**Proteins co-purifying with tagged TcMex67 in Trypanosoma cruzi Dm28c**

Mex67 is the main receptor that carries mature mRNAs through the nuclear pore, working as a heterodimer with Mtr2. A tagged form of the T. cruzi ortholog was affinity-purified from cultured Dm28c cells and compared with untagged wild-type cells given the same purification.

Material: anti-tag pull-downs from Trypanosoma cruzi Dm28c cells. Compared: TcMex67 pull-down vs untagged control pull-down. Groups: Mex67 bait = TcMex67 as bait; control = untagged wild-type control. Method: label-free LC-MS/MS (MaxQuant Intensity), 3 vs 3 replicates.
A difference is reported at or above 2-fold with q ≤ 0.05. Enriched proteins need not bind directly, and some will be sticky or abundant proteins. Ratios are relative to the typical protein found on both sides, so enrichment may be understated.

Of 16 proteins tested, 4 were enriched.

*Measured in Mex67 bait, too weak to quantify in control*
Gene name	Description	Replicates detected
TcCLB.506127.20	mRNA export factor MEX67	3/3
TcCLB.508173.180	mRNA transport regulator MTR2, putative	3/3
TcCLB.508461.490	60S ribosomal protein L23, putative	3/3
TcCLB.508355.260	60S acidic ribosomal protein P0, putative	3/3

The bait MEX67 and its expected partner MTR2 were detected only in the tagged purifications, confirming recovery of the conserved export receptor heterodimer. Two ribosomal proteins were also found, and overall few proteins were identified, so weaker partners may have been missed.